## Amuc_0709, Probable transcriptional regulatory protein Amuc_0709, Akkermansia muciniphila [B2UQ11]

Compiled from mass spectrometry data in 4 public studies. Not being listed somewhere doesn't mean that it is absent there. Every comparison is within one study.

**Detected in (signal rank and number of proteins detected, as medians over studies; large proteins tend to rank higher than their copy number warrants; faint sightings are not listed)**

cultured cells  rank 420 of 1100 (2 studies, 350 to 490)
feces (Mus musculus with Bacteroides caecimuris with Akkermansia muciniphila)  rank 2500 of 3900 (1 study)

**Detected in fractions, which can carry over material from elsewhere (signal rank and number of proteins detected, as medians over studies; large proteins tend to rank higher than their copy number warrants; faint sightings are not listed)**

cultured cells, EV-free supernatant  rank 210 of 1000 (1 study)

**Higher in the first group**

added Akkermansia muciniphila vs Bacteroides caecimuris alone, in control mice [feces of gnotobiotic mice colonized with Bacteroides caecimuris]: quantified only in wild type, +Akkermansia (n=6)

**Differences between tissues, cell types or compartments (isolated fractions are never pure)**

extracellular vesicles vs EV-free supernatant [secreted fractions of Akkermansia muciniphila culture medium]: 8x lower (n=3)